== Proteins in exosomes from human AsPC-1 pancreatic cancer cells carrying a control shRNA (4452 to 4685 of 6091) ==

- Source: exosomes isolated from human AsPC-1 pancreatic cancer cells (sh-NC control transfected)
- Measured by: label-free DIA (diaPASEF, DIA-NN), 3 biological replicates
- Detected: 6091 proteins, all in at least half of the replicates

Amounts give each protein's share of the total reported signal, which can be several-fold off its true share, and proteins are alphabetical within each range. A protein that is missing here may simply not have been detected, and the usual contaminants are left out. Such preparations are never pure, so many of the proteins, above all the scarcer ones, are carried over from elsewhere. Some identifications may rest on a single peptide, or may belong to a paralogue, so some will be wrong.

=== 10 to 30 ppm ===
ABCC4 (ATP-binding cassette sub-family C member 4); ACADSB (Short/branched chain specific acyl-CoA dehydrogenase, mitochondrial); ACOT13 (Acyl-coenzyme A thioesterase 13); ACOT9 (Acyl-coenzyme A thioesterase 9, mitochondrial); ACOX3 (Peroxisomal acyl-coenzyme A oxidase 3); ADD2 (Beta-adducin); ADISSP (Adipose-secreted signaling protein); AFF4 (AF4/FMR2 family member 4); AIFM2 (Ferroptosis suppressor protein 1); AKAP10 (A-kinase anchor protein 10, mitochondrial).
AKR7A3 (Aldo-keto reductase family 7 member A3); ALDH1B1 (Aldehyde dehydrogenase X, mitochondrial); ALDH3A2 (Aldehyde dehydrogenase family 3 member A2); ANAPC1 (Anaphase-promoting complex subunit 1); ANAPC4 (Anaphase-promoting complex subunit 4); ANGEL2 (Protein angel homolog 2); ANKZF1 (tRNA endonuclease ANKZF1); AP4S1 (AP-4 complex subunit sigma-1); ARFGAP1 (ADP-ribosylation factor GTPase-activating protein 1); ARHGAP10 (Rho GTPase-activating protein 10).
ARHGAP9 (Rho GTPase-activating protein 9); ATR (Serine/threonine-protein kinase ATR); BAG4 (BAG family molecular chaperone regulator 4); BCHE (Cholinesterase); BICD2 (Protein bicaudal D homolog 2); BLM (RecQ-like DNA helicase BLM); C17orf75 (Protein Njmu-R1); CALCOCO2 (Calcium-binding and coiled-coil domain-containing protein 2); CASP4 (Caspase-4); CCDC43 (Coiled-coil domain-containing protein 43).
CDK5RAP2 (CDK5 regulatory subunit-associated protein 2); CHMP6 (Charged multivesicular body protein 6); CHTOP (Chromatin target of PRMT1 protein); CLCN3 (H(+)/Cl(-) exchange transporter 3); CLDN5 (Claudin-5); CLDND1 (Claudin domain-containing protein 1); CMPK2 (UMP-CMP kinase 2, mitochondrial); CNKSR2 (Connector enhancer of kinase suppressor of ras 2); CNNM3 (Metal transporter CNNM3); CNOT11 (CCR4-NOT transcription complex subunit 11).
COIL (Coilin); COMMD2 (COMM domain-containing protein 2); COX17 (Cytochrome c oxidase copper chaperone); CPS1 (Carbamoyl-phosphate synthase [ammonia], mitochondrial); CRBN (Protein cereblon); CRELD2 (Protein disulfide isomerase CRELD2); CRISPLD1 (Cysteine-rich secretory protein LCCL domain-containing 1); CRYZL1 (Quinone oxidoreductase-like protein 1); CTBS (Di-N-acetylchitobiase); CUX1 (Protein CASP).
CYFIP2 (Cytoplasmic FMR1-interacting protein 2); DCAF1 (DDB1- and CUL4-associated factor 1); DCP1A (mRNA-decapping enzyme 1A); DDX49 (Probable ATP-dependent RNA helicase DDX49); DHX33 (ATP-dependent RNA helicase DHX33); DHX35 (Probable ATP-dependent RNA helicase DHX35); DUS2 (tRNA-dihydrouridine(20) synthase [NAD(P)+]-like); EFNB1 (Ephrin-B1); EIF2AK4 (eIF-2-alpha kinase GCN2); EPDR1 (Mammalian ependymin-related protein 1).
EPHB2 (Ephrin type-B receptor 2); EPN3 (Epsin-3); FADS1 (Acyl-CoA (8-3)-desaturase); FAR1 (Fatty acyl-CoA reductase 1); FCF1 (rRNA-processing protein FCF1 homolog); FNDC3A (Fibronectin type-III domain-containing protein 3A); FPGT (Fucose-1-phosphate guanylyltransferase); FRMD4A (FERM domain-containing protein 4A); FTSJ1 (tRNA (cytidine(32)/guanosine(34)-2'-O)-methyltransferase); FYB1 (FYN-binding protein 1).
GALC (Galactocerebrosidase); GALNS (N-acetylgalactosamine-6-sulfatase); GATD3B (Putative glutamine amidotransferase-like class 1 domain-containing protein 3B, mitochondrial); GCDH (Glutaryl-CoA dehydrogenase, mitochondrial); GINM1 (Glycoprotein integral membrane protein 1); GKN1 (Gastrokine-1); GKN2 (Gastrokine-2); GOLGA3 (Golgin subfamily A member 3); GRSF1 (G-rich sequence factor 1); GTF2H2 (General transcription factor IIH subunit 2).
GTF3C1 (General transcription factor 3C polypeptide 1); H6PD (GDH/6PGL endoplasmic bifunctional protein); HIBADH (3-hydroxyisobutyrate dehydrogenase, mitochondrial); HIP1 (Huntingtin-interacting protein 1); HLA-DRA (HLA class II histocompatibility antigen, DR alpha chain); HSBP1 (Heat shock factor-binding protein 1); HTT (Huntingtin); HUS1 (Checkpoint protein HUS1); HVCN1 (Voltage-gated hydrogen channel 1); IFIH1 (Interferon-induced helicase C domain-containing protein 1).
IGFBP5 (Insulin-like growth factor-binding protein 5); IL6ST (Interleukin-6 receptor subunit beta); INPP5A (Inositol polyphosphate-5-phosphatase A); IPO8 (Importin-8); JAGN1 (Protein jagunal homolog 1); JAK2 (Tyrosine-protein kinase JAK2); KCT2 (Keratinocyte-associated transmembrane protein 2); KIFBP (KIF-binding protein); KRIT1 (Krev interaction trapped protein 1); LAMA2 (Laminin subunit alpha-2).
LGALS4 (Galectin-4); LIMK1 (LIM domain kinase 1); LMTK2 (Serine/threonine-protein kinase LMTK2); LRRC8D (Volume-regulated anion channel subunit LRRC8D); LSM14A (Protein LSM14 homolog A); LSP1 (Lymphocyte-specific protein 1); MAP3K4 (Mitogen-activated protein kinase kinase kinase 4); MAST3 (Microtubule-associated serine/threonine-protein kinase 3); MCCC1 (Methylcrotonoyl-CoA carboxylase subunit alpha, mitochondrial); MCCC2 (Methylcrotonoyl-CoA carboxylase beta chain, mitochondrial).
MCRS1 (Microspherule protein 1); MDN1 (Midasin); MED7 (Mediator of RNA polymerase II transcription subunit 7); MIOS (GATOR2 complex protein MIOS); MLKL (Mixed lineage kinase domain-like protein); MRPS18B (Small ribosomal subunit protein mS40); MTMR1 (Phosphatidylinositol-3-phosphate phosphatase MTMR1); MTMR9 (Myotubularin-related protein 9); MYCBP2 (E3 ubiquitin-protein ligase MYCBP2); MYLK (Myosin light chain kinase, smooth muscle).
MZT2B (Mitotic-spindle organizing protein 2B); NCAPH (Condensin complex subunit 2); NDC1 (Nucleoporin NDC1); NDUFA2 (NADH dehydrogenase [ubiquinone] 1 alpha subcomplex subunit 2); NDUFA6 (NADH dehydrogenase [ubiquinone] 1 alpha subcomplex subunit 6); NDUFS5 (NADH dehydrogenase [ubiquinone] iron-sulfur protein 5); NF1 (Neurofibromin); NFATC2IP (NFATC2-interacting protein); NHERF2 (Na(+)/H(+) exchange regulatory cofactor NHE-RF2); NME3 (Nucleoside diphosphate kinase 3).
NMRAL1 (NmrA-like family domain-containing protein 1); NUDT16L1 (Tudor-interacting repair regulator protein); NUFIP1 (FMR1-interacting protein NUFIP1); OASL (2'-5'-oligoadenylate synthase-like protein); ODR4 (Protein odr-4 homolog); OPLAH (5-oxoprolinase); OTUD6B (Deubiquitinase OTUD6B); PAK1 (Serine/threonine-protein kinase PAK 1); PANK2 (Pantothenate kinase 2, mitochondrial); PBXIP1 (Pre-B-cell leukemia transcription factor-interacting protein 1).
PCCA (Propionyl-CoA carboxylase alpha chain, mitochondrial); PCOLCE2 (Procollagen C-endopeptidase enhancer 2); PHLDB1 (Pleckstrin homology-like domain family B member 1); PHLDB2 (Pleckstrin homology-like domain family B member 2); PID1 (PTB-containing, cubilin and LRP1-interacting protein); PIGT (GPI-anchor transamidase component PIGT); PIR (Pirin); PLVAP (Plasmalemma vesicle-associated protein); PNPO (Pyridoxine-5'-phosphate oxidase); POLA1 (DNA polymerase alpha catalytic subunit).
POLR3E (DNA-directed RNA polymerase III subunit RPC5); POU2F1 (POU domain, class 2, transcription factor 1); PPIL2 (RING-type E3 ubiquitin-protein ligase PPIL2); PPP1R10 (Serine/threonine-protein phosphatase 1 regulatory subunit 10); PPP3CB (Serine/threonine-protein phosphatase 2B catalytic subunit beta isoform); PRAF2 (PRA1 family protein 2); PRKAB2 (5'-AMP-activated protein kinase subunit beta-2); PRKACA (cAMP-dependent protein kinase catalytic subunit alpha); PROCR (Endothelial protein C receptor); PRSS23 (Serine protease 23).
PSPH (Phosphoserine phosphatase); PTEN (Phosphatidylinositol 3,4,5-trisphosphate 3-phosphatase and dual-specificity protein phosphatase PTEN); PTPRK (Receptor-type tyrosine-protein phosphatase kappa); QSER1 (Glutamine and serine-rich protein 1); QTRT2 (Queuine tRNA-ribosyltransferase accessory subunit 2); RALGAPB (Ral GTPase-activating protein subunit beta); RASAL2 (RAS protein activator like 2); RASAL3 (RAS protein activator like-3); RASSF5 (Ras association domain-containing protein 5); RFLNA (Refilin-A).
RHOT1 (Mitochondrial Rho GTPase 1); RICTOR (Rapamycin-insensitive companion of mTOR); RIOX2 (Ribosomal oxygenase 2); RIPOR1 (Rho family-interacting cell polarization regulator 1); RNASE2 (Non-secretory ribonuclease); RNF41 (E3 ubiquitin-protein ligase NRDP1); SCAMP4 (Secretory carrier-associated membrane protein 4); SEC61G (Protein transport protein Sec61 subunit gamma); SETDB1 (Histone-lysine N-methyltransferase SETDB1); SIRT2 (NAD-dependent protein deacetylase sirtuin-2).
SLC2A6 (Solute carrier family 2, facilitated glucose transporter member 6); SLC38A10 (Solute carrier family 38 member 10); SLC43A2 (Large neutral amino acids transporter small subunit 4); SLC4A1AP (Kanadaptin); SLC67A1 (Solute carrier family 67 member A1); SLC7A2 (Cationic amino acid transporter 2); SLCO4A1 (Solute carrier organic anion transporter family member 4A1); SLFN11 (Schlafen family member 11); SLMAP (Sarcolemmal membrane-associated protein); SMG1 (Serine/threonine-protein kinase SMG1).
SPHK2 (Sphingosine kinase 2); SPON1 (Spondin-1); SPON2 (Spondin-2); SSU72 (RNA polymerase II subunit A C-terminal domain phosphatase SSU72); STK11 (Serine/threonine-protein kinase STK11); STX19 (Syntaxin-19); TACC3 (Transforming acidic coiled-coil-containing protein 3); TAF5 (Transcription initiation factor TFIID subunit 5); TAF8 (Transcription initiation factor TFIID subunit 8); TANGO2 (Transport and Golgi organization protein 2 homolog).
TAP1 (Antigen peptide transporter 1); TBC1D24 (TBC1 domain family member 24); TIMM9 (Mitochondrial import inner membrane translocase subunit Tim9); TMEM33 (Transmembrane protein 33); TPCN1 (Two pore channel protein 1); TRAPPC10 (Trafficking protein particle complex subunit 10); TRIAP1 (TP53-regulated inhibitor of apoptosis 1); TRIM3 (Tripartite motif-containing protein 3); TSEN2 (tRNA-splicing endonuclease subunit Sen2); TTF2 (Transcription termination factor 2).
TXN2 (Thioredoxin, mitochondrial); TXNDC9 (Thioredoxin domain-containing protein 9); TXNRD2 (Thioredoxin reductase 2, mitochondrial); UBL4A (Ubiquitin-like protein 4A); UCKL1 (Uridine-cytidine kinase-like 1); USP12 (Ubiquitin carboxyl-terminal hydrolase 12); UTP3 (Something about silencing protein 10); VAMP2 (Vesicle-associated membrane protein 2); VCPIP1 (Deubiquitinating protein VCPIP1); VIRMA (Protein virilizer homolog).
VPS13A (Intermembrane lipid transfer protein VPS13A); VTI1A (Vesicle transport through interaction with t-SNAREs homolog 1A); WAC (WW domain-containing adapter protein with coiled-coil); WDR45 (WD repeat domain phosphoinositide-interacting protein 4); WDR59 (GATOR2 complex protein WDR59); XIAP (E3 ubiquitin-protein ligase XIAP); YIPF6 (Protein YIPF6); ZBTB8OS (Protein archease); ZC3H7B (Zinc finger CCCH domain-containing protein 7B); ZMAT2 (Zinc finger matrin-type protein 2).
ZNF148 (Zinc finger protein 148); ZNF384 (Zinc finger protein 384); ZNF521 (Zinc finger protein 521); ZNF687 (Zinc finger protein 687).